UTP--glucose-1-phosphate uridylyltransferase (LOC101248935), Solanum lycopersicum

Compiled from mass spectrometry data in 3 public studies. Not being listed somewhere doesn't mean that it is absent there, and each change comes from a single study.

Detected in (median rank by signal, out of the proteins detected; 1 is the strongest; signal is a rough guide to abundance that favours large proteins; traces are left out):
* stamen  rank 130 of 2100 (1 study)
* leaf  rank 200 of 2100 (1 study)

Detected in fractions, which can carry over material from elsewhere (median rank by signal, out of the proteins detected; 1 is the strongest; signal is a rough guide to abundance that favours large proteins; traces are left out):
* phloem exudate  rank 25 of 1900 (1 study)